== PC 14:0_14:1 ==

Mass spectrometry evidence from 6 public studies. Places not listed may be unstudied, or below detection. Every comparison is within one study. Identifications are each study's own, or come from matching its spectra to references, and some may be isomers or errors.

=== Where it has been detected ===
• A549 cells (Homo sapiens) | 2 studies
• Bliley cells (Canis lupus familiaris) | 1 study
• CMT27 cells (Canis lupus familiaris) | 1 study
• DH82 cells (Canis lupus familiaris) | 1 study
• OS24 cells (Canis lupus familiaris) | 1 study
• OSA8 cells (Canis lupus familiaris) | 1 study
• PARKS cells (Canis lupus familiaris) | 1 study
• Tyler1 cells (Canis lupus familiaris) | 1 study
• HEK293 cells (Homo sapiens) | 1 study
• dedifferentiated liposarcoma cells (Homo sapiens) | 1 study
• A549 cells (Homo sapiens with Rickettsia parkeri) | 1 study
• MCF-7 cells (Homo sapiens) | 1 study